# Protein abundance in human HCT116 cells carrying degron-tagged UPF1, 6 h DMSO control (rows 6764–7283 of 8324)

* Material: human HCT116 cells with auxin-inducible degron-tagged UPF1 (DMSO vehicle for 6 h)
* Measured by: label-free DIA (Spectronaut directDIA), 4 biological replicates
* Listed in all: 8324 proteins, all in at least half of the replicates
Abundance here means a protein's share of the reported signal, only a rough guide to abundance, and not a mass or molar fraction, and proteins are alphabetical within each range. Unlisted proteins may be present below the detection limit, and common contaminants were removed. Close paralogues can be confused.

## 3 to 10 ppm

* AAMDC
* ABCA2
* ABCC10
* ABHD13
* ABL1
* ABTB2
* ACSM3
* ACTR1B
* ACTR8
* ACYP2
* AGAP1
* AGTPBP1
* ALG12
* ALG14
* AMMECR1L
* ANKRD27
* ANO10
* AP4B1
* APEX2
* APOL2
* APPBP2
* ARAP3
* ARHGAP19
* ARHGAP21
* ARHGAP32
* ARHGDIB
* ARHGEF10L
* ARHGEF4
* ARID3A
* ARL4A
* ARL4C
* ARL5B
* ARLN
* ARMC9
* ASPM
* ATAD5
* ATF6B
* ATG14
* ATP13A2
* ATP7A
* ATP9A
* ATP9B
* ATRIP
* ATXN7
* B3GALT6
* B4GALT4
* B4GALT7
* BANP
* BCL7A
* BCORL1
* BHLHA15
* BLOC1S5
* BLOC1S6
* BLZF1
* BMPR1A
* BPGM
* BRAF
* BSDC1
* BTBD2
* C14orf119
* C15orf39
* C17orf75
* C1orf159
* C1RL
* C2CD2L
* C3orf33
* C4orf33
* CA8
* CAMK1
* CAMKK2
* CAP2
* CASP4
* CBARP
* CBX6
* CCDC85C
* CCNE1
* CCPG1
* CDC7
* CECR2
* CENPI
* CENPP
* CENPT
* CEP135
* CEP152
* CEP20
* CEP97
* CHCHD7
* CHST5
* CISD3
* CLASRP
* CLIC3
* CLSTN1
* CLSTN3
* CMC4
* CMIP
* CMTR2
* CNEP1R1
* CNKSR1
* CNST
* CNTROB
* COBL
* COQ2
* COX10
* COX18
* CTBS
* CWF19L2
* CYB5D2
* CYTH2
* DAP
* DBNDD1
* DCAF15
* DCAF16
* DCAF4
* DCP2
* DDHD2
* DDX59
* DGKZ
* DIS3L
* DLG5
* DMXL1
* DMXL2
* DNAH2
* DNAJB2
* DNMT3B
* DOCK6
* DOP1B
* DPAGT1
* DPY19L3
* DTNB
* DUSP9
* DVL1
* DVL3
* EEPD1
* EIF4EBP2
* ELAC1
* ELK1
* EMC9
* ENSG00000254706
* ENSG00000273590
* ENSG00000285816
* ENTPD2
* EPC1
* ERCC4
* ERN1
* ERO1B
* ETFRF1
* ETV4
* FAAH
* FADS3
* FAIM
* FAM102A
* FAM110C
* FAM118A
* FAM168A
* FAM185A
* FAM241A
* FAM53C
* FBP1
* FBRSL1
* FBXL8
* FBXO45
* FBXO46
* FBXO5
* FBXW4
* FCSK
* FEM1B
* FGFR4
* FHIP1B
* FHIP2B
* FLCN
* FOXM1
* FUNDC1
* FURIN
* GALK2
* GALNT6
* GFPT2
* GINM1
* GJC1
* GLRX2
* GLT8D1
* GNB1L
* GPATCH11
* GPR108
* GSDME
* GSKIP
* GSTCD
* GSTO2
* H1-6
* HDAC5
* HERC1
* HLA-F
* HLCS
* HMGCR
* HMGXB3
* HOOK2
* HOXB8
* HPS5
* HSPA2
* HTT
* HYAL2
* IFT140
* IFT20
* IFT22
* IGF1R
* IKBKB
* INPP1
* INPP4A
* INTS15
* IPO13
* IPPK
* IQSEC2
* IRAK4
* IRS2
* ITGB3BP
* ITPRIP
* JAG1
* JMJD4
* KANSL2
* KAT14
* KAT6B
* KAZN
* KBTBD6
* KCNK1
* KCNN4
* KCTD1
* KCTD15
* KDM4A
* KDM5B
* KIAA1217
* KIF7
* KLF10
* KLF13
* KLHDC3
* KLHL8
* KRT7
* KYAT1
* LATS1
* LATS2
* LIN37
* LRRC58
* LTBP4
* LTN1
* LTO1
* MACO1
* MANEA
* MAP3K11
* MAP3K2
* MAP3K20
* MAP3K21
* MAP3K3
* MAP4K3
* MAP4K5
* MAPK12
* MAPK7
* MARCHF7
* MAU2
* MDM2
* MDM4
* MEGF8
* MICAL1
* MICAL2
* MIGA1
* MITD1
* MNT
* MOB3A
* MOCOS
* MRC2
* MREG
* MRFAP1L2
* MRS2
* MTBP
* MTMR10
* MTMR14
* MTMR3
* MTMR4
* MTRF1
* MTRR
* MVK
* MYO3A
* MYO5C
* MYSM1
* N4BP1
* NACC2
* NADK
* NAV1
* NAV3
* NBEAL1
* NBPF26
* NCOA6
* NDUFAF6
* NECTIN3
* NEK4
* NEURL4
* NFX1
* NGFR
* NMU
* NOTCH3
* NPW
* NR2C1
* NTAN1
* NUDT3
* NUDT6
* ODF2
* OFD1
* OSBPL2
* PALB2
* PAM
* PANK3
* PAQR4
* PARP14
* PARVB
* PCMTD2
* PDE4DIP
* PEDS1
* PGAP4
* PHACTR2
* PHAF1
* PHF12
* PHKA1
* PHLDB1
* PIBF1
* PITPNC1
* PITPNM1
* PKLR
* PLA2G15
* PLCD1
* PLD1
* PMM1
* POC1A
* POLD4
* POT1
* PPIP5K1
* PRKAR1B
* PRPF40B
* PRR3
* PRXL2C
* PSRC1
* PTPN14
* PTPN9
* PTPRS
* PTPRU
* PTS
* PUS3
* PWWP2B
* PXDN
* QSOX1
* RAB27B
* RAB30
* RAB3IP
* RAB5IF
* RABEP1
* RALGAPA1
* RAP1GAP
* RAPH1
* RASA2
* RASSF2
* RASSF7
* RBBP8
* RBCK1
* RC3H1
* RC3H2
* RELB
* RELT
* RESF1
* RFFL
* RFX2
* RGL2
* RGPD8
* RGS3
* RIC8B
* RNF115
* RNF166
* RNF187
* RNF4
* RNF5
* RPP25
* RSPRY1
* RTL8C
* RUFY2
* RUNDC1
* S100A3
* SAMD12
* SAYSD1
* SCNN1A
* SCYL3
* SEC14L1
* SEC31A
* SECISBP2
* SENP1
* SENP6
* SENP8
* SEPTIN3
* SERINC5
* SETMAR
* SFT2D1
* SH3D19
* SHANK2
* SHARPIN
* SHROOM1
* SIK3
* SLC12A9
* SLC1A1
* SLC23A2
* SLC25A51
* SLC27A3
* SLC41A3
* SLC66A2
* SLC7A6OS
* SLC9A7
* SMIM13
* SMIM14
* SMIM7
* SMIM8
* SMYD4
* SNAP47
* SNAPC1
* SNAPC3
* SNTB1
* SNX11
* SNX25
* SORBS1
* SPA17
* SPATA13
* SPOP
* SPPL3
* SS18L2
* SSBP4
* ST3GAL1
* STARD10
* STK11IP
* STN1
* STYK1
* SUCO
* SYBU
* SYTL4
* TAB3
* TAF1A
* TAF9B
* TAPT1
* TATDN3
* TBC1D22A
* TBCEL
* TCEAL4
* TCIRG1
* TDP1
* TEN1
* TENT4A
* TEPSIN
* TFPT
* TGFB1
* TIGD2
* TMC6
* TMEM102
* TMEM120B
* TMEM129
* TMEM161B
* TMEM184B
* TMEM39A
* TNFAIP8
* TNFRSF10C
* TNS3
* TOPORS
* TOR2A
* TRAF3
* TRAF4
* TRAF7
* TRAFD1
* TRAPPC14
* TRMT10A
* TSKU
* TTC13
* TTC33
* TTC7A
* TUBA3E
* TUBB1
* TUBE1
* TUBGCP5
* TULP3
* TXNDC11
* TYW5
* UBL3
* UHMK1
* USP30
* USP40
* VHL
* VPS13D
* VPS50
* VWA1
* VWA5A
* WASHC2A
* WDR4
* WDR59
* WDR81
* WDR83
* XPA
* ZBTB1
* ZC3H3
* ZHX2
* ZIC2
* ZMAT5
* ZMYND11
* ZNF106
* ZNF131
* ZNF16
* ZNF205
* ZNF275
* ZNF292
* ZNF324
* ZNF335
* ZNF414
* ZNF444
* ZNF445
* ZNF462
* ZNF507
* ZNF524
* ZNF581
* ZNF597
* ZNF865
* ZRANB3
* ZZEF1